AP1G2 AP-1 complex subunit gamma, Sus scrofa

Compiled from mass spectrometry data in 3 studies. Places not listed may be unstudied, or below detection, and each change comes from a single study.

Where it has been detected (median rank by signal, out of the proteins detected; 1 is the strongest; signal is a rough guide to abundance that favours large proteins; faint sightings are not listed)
- pancreatic ductal organoids  rank 3300 of 8300 (1 study)
- distal colon  rank 2200 of 3200 (1 study)
- duodenum  rank 2300 of 3500 (1 study)
- anterior pituitary cells  rank 4300 of 6400 (1 study)